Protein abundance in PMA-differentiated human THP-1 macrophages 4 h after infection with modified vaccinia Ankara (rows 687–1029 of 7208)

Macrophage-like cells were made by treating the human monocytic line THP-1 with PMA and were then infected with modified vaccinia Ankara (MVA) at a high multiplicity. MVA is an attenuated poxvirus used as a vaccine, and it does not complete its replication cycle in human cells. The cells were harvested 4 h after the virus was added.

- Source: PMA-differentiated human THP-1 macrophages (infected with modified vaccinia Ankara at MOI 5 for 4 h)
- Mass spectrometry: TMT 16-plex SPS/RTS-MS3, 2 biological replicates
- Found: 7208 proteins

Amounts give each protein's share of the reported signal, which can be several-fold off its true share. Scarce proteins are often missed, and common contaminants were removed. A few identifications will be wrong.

687. RCC2 — 0.034%
688. NUP210 — 0.034%
689. SKIC2 — 0.034%
690. ALCAM — 0.034%
691. ITGAV — 0.034%
692. UBE2N — 0.034%
693. ATP6V1H — 0.034%
694. CMAS — 0.034%
695. STAT1 — 0.034%
696. FMC1 — 0.034%
697. EIF3E — 0.034%
698. SMU1 — 0.034%
699. SAFB2 — 0.034%
700. MYO6 — 0.034%
701. MATR3 — 0.034%
702. HNRNPA1 — 0.034%
703. KHDRBS1 — 0.034%
704. NUDT5 — 0.034%
705. ATL3 — 0.034%
706. RAP94 from Vaccinia virus — 0.034%
707. TNKS1BP1 — 0.034%
708. MVA053 from Vaccinia virus — 0.034%
709. SEC23B — 0.034%
710. CLASP2 — 0.034%
711. IDH1 — 0.034%
712. SEC31A — 0.034%
713. G3BP1 — 0.034%
714. MTOR — 0.034%
715. THOP1 — 0.034%
716. SMG1 — 0.034%
717. MMP14 — 0.033%
718. RPS23 — 0.033%
719. RPA1 — 0.033%
720. DDX6 — 0.033%
721. TFB2M — 0.033%
722. SUPT6H — 0.033%
723. PSME2 — 0.033%
724. ETFB — 0.033%
725. ADK — 0.033%
726. PSMA5 — 0.033%
727. PRKCD — 0.033%
728. WASHC5 — 0.033%
729. SEC23IP — 0.033%
730. ADH5 — 0.033%
731. RPL9 — 0.033%
732. MCCC2 — 0.033%
733. TMT1B — 0.033%
734. NLN — 0.033%
735. HSD17B12 — 0.033%
736. SUCLA2 — 0.033%
737. VDAC2 — 0.033%
738. NUP93 — 0.033%
739. FUBP1 — 0.033%
740. USP24 — 0.033%
741. SRM — 0.033%
742. OPG180 from Vaccinia virus — 0.033%
743. TRAP1 — 0.033%
744. SOD1 — 0.033%
745. TUT7 — 0.033%
746. ARFGEF1 — 0.033%
747. PHGDH — 0.033%
748. PITPNB — 0.033%
749. MAP1S — 0.032%
750. MCM3 — 0.032%
751. RPL13A — 0.032%
752. FRYL — 0.032%
753. SEC16A — 0.032%
754. GOT2 — 0.032%
755. TUBGCP2 — 0.032%
756. MCM7 — 0.032%
757. NIPBL — 0.032%
758. ITPR1 — 0.032%
759. RPS5 — 0.032%
760. ARL8B — 0.032%
761. YWHAQ — 0.032%
762. TYMP — 0.032%
763. RHOA — 0.032%
764. TAF15 — 0.032%
765. DDX27 — 0.032%
766. RUFY1 — 0.032%
767. SMAP2 — 0.032%
768. SUB1 — 0.032%
769. VBP1 — 0.032%
770. EPS15L1 — 0.032%
771. LETM1 — 0.032%
772. MYO1B — 0.032%
773. SNTB1 — 0.032%
774. HSDL2 — 0.032%
775. PSMC1 — 0.032%
776. MX1 — 0.032%
777. SNRPA — 0.032%
778. PTBP3 — 0.032%
779. RSL1D1 — 0.032%
780. IGF2BP2 — 0.032%
781. TXNL1 — 0.032%
782. KLC1 — 0.032%
783. RPS17 — 0.032%
784. GLS — 0.032%
785. ALDH18A1 — 0.032%
786. GSTM3 — 0.032%
787. ESD — 0.032%
788. RASAL2 — 0.032%
789. DLST — 0.032%
790. SYK — 0.032%
791. MTSS1 — 0.031%
792. HNRNPUL1 — 0.031%
793. GBF1 — 0.031%
794. CUL5 — 0.031%
795. EIF2S2 — 0.031%
796. INF2 — 0.031%
797. STMN1 — 0.031%
798. PTPN6 — 0.031%
799. PAPOLA — 0.031%
800. PARP4 — 0.031%
801. GSPT1 — 0.031%
802. CASP1 — 0.031%
803. RAB14 — 0.031%
804. SLC3A2 — 0.031%
805. SMARCA4 — 0.031%
806. ESYT2 — 0.031%
807. AGPS — 0.031%
808. RABGGTA — 0.031%
809. RBM28 — 0.031%
810. PSMC4 — 0.031%
811. MAPRE1 — 0.031%
812. ACSL5 — 0.031%
813. OPG044 from Vaccinia virus — 0.031%
814. ACOX1 — 0.031%
815. MCM6 — 0.031%
816. ECH1 — 0.031%
817. CYCS — 0.031%
818. POTEI — 0.031%
819. FNDC3A — 0.031%
820. ATP5PB — 0.031%
821. DOCK11 — 0.031%
822. PSMA3 — 0.031%
823. LASP1 — 0.031%
824. PTPN12 — 0.031%
825. RAN — 0.031%
826. RPL38 — 0.031%
827. GAK — 0.031%
828. ATM — 0.031%
829. EHD1 — 0.031%
830. S100A6 — 0.031%
831. GRK2 — 0.031%
832. P4HA1 — 0.031%
833. UTP20 — 0.03%
834. SFXN3 — 0.03%
835. KRR1 — 0.03%
836. HTT — 0.03%
837. ME2 — 0.03%
838. EVL — 0.03%
839. STK4 — 0.03%
840. NUP155 — 0.03%
841. RTRAF — 0.03%
842. ARHGAP26 — 0.03%
843. DNM1L — 0.03%
844. ANXA7 — 0.03%
845. TUBA4A — 0.03%
846. HBS1L — 0.03%
847. VPS29 — 0.03%
848. TCERG1 — 0.03%
849. VPS33B — 0.03%
850. SNX9 — 0.03%
851. SNX5 — 0.03%
852. RBM14 — 0.03%
853. ANP32B — 0.03%
854. PPID — 0.03%
855. FKBP5 — 0.03%
856. NUDT21 — 0.03%
857. DOP1B — 0.03%
858. CPNE2 — 0.03%
859. YWHAH — 0.03%
860. ADSS2 — 0.03%
861. GRB2 — 0.03%
862. RPL13 — 0.03%
863. SVIL — 0.03%
864. CLIC4 — 0.03%
865. RPL15 — 0.03%
866. SON — 0.03%
867. XRN1 — 0.03%
868. SUPT5H — 0.03%
869. ATP13A1 — 0.029%
870. IPO7 — 0.029%
871. NUCB2 — 0.029%
872. DNAJC7 — 0.029%
873. BAZ1A — 0.029%
874. PLCB3 — 0.029%
875. CEBPZ — 0.029%
876. HECTD1 — 0.029%
877. DLAT — 0.029%
878. MAGEA4 — 0.029%
879. CYFIP1 — 0.029%
880. CSK — 0.029%
881. THRAP3 — 0.029%
882. COL6A1 — 0.029%
883. AKAP8 — 0.029%
884. MOGS — 0.029%
885. IL1B — 0.029%
886. RPS7 — 0.029%
887. ECHS1 — 0.029%
888. EIF3J — 0.029%
889. ACSL1 — 0.029%
890. DTX3L — 0.029%
891. EIF5A — 0.029%
892. XPO5 — 0.029%
893. OSTF1 — 0.029%
894. DHX29 — 0.029%
895. ARHGDIA — 0.029%
896. CNN2 — 0.029%
897. MON2 — 0.029%
898. WDR3 — 0.029%
899. SEC24D — 0.029%
900. SUN2 — 0.029%
901. AKR1A1 — 0.029%
902. ADSL — 0.029%
903. XPO7 — 0.029%
904. BPTF — 0.029%
905. SMARCA2 — 0.029%
906. UFL1 — 0.029%
907. SERPINH1 — 0.029%
908. NSMAF — 0.029%
909. HERC4 — 0.029%
910. MACROH2A2 — 0.029%
911. ANP32A — 0.029%
912. MVA093 from Vaccinia virus — 0.029%
913. PBDC1 — 0.029%
914. MVA142 from Vaccinia virus — 0.029%
915. RPS13 — 0.029%
916. OPG056 from Vaccinia virus — 0.029%
917. DTYMK — 0.029%
918. TRMT10C — 0.029%
919. RCN1 — 0.029%
920. ITGAX — 0.029%
921. CORO1B — 0.028%
922. GFM1 — 0.028%
923. SH3KBP1 — 0.028%
924. CUL3 — 0.028%
925. PPT1 — 0.028%
926. POR — 0.028%
927. ZC3H15 — 0.028%
928. PPCS — 0.028%
929. SEC24C — 0.028%
930. MORC3 — 0.028%
931. MNDA — 0.028%
932. SAE1 — 0.028%
933. NUP98 — 0.028%
934. MIA3 — 0.028%
935. RPL35A — 0.028%
936. DHX30 — 0.028%
937. CAPN1 — 0.028%
938. DENND3 — 0.028%
939. TPM3 — 0.028%
940. MAP3K4 — 0.028%
941. MSH2 — 0.028%
942. RBM26 — 0.028%
943. PTPN1 — 0.028%
944. BZW2 — 0.028%
945. WDR26 — 0.028%
946. KIDINS220 — 0.028%
947. SRPRB — 0.028%
948. LTN1 — 0.028%
949. SET — 0.028%
950. SLC25A13 — 0.028%
951. ARPC1B — 0.028%
952. ARID1A — 0.028%
953. PCBP1 — 0.028%
954. VPS4B — 0.028%
955. EIF2S3 — 0.028%
956. GRIPAP1 — 0.028%
957. SETD3 — 0.028%
958. ACAP2 — 0.028%
959. NQO1 — 0.028%
960. CCAR1 — 0.028%
961. XIRP1 — 0.028%
962. SORD — 0.028%
963. SEPTIN2 — 0.028%
964. RAP1GDS1 — 0.028%
965. IST1 — 0.028%
966. BTK — 0.028%
967. ZNF638 — 0.028%
968. NXF1 — 0.028%
969. RPL18 — 0.028%
970. PPME1 — 0.028%
971. C1QBP — 0.028%
972. IRGQ — 0.028%
973. PHIP — 0.028%
974. AP2A2 — 0.027%
975. ATP2A2 — 0.027%
976. TAOK3 — 0.027%
977. SDHA — 0.027%
978. ZPR1 — 0.027%
979. PTPN23 — 0.027%
980. MYDGF — 0.027%
981. RPL14 — 0.027%
982. BAZ1B — 0.027%
983. MTHFD2 — 0.027%
984. OGDH — 0.027%
985. DEK — 0.027%
986. LRPAP1 — 0.027%
987. NCAPD2 — 0.027%
988. UMPS — 0.027%
989. PITRM1 — 0.027%
990. HEXB — 0.027%
991. TATDN1 — 0.027%
992. UBTF — 0.027%
993. SERPINB8 — 0.027%
994. RPS8 — 0.027%
995. CAB39 — 0.027%
996. DDX42 — 0.027%
997. PDHB — 0.027%
998. NOC3L — 0.027%
999. ACAD9 — 0.027%
1000. RPS6 — 0.027%
1001. TXNDC12 — 0.027%
1002. COPS4 — 0.027%
1003. PTBP1 — 0.027%
1004. HERC1 — 0.027%
1005. PECAM1 — 0.027%
1006. PC — 0.027%
1007. NAPA — 0.027%
1008. THOC2 — 0.027%
1009. OSBP — 0.027%
1010. PGM3 — 0.027%
1011. CAP2 — 0.027%
1012. AKR1B1 — 0.027%
1013. FUBP3 — 0.027%
1014. HSD17B10 — 0.027%
1015. RASA4 — 0.027%
1016. EIF4B — 0.027%
1017. BANF1 — 0.027%
1018. WDR11 — 0.027%
1019. DIDO1 — 0.027%
1020. WASHC4 — 0.027%
1021. IPO4 — 0.027%
1022. COG1 — 0.026%
1023. IDI1 — 0.026%
1024. EHHADH — 0.026%
1025. PARVG — 0.026%
1026. RB1CC1 — 0.026%
1027. NUCB1 — 0.026%
1028. RIGI — 0.026%
1029. OXR1 — 0.026%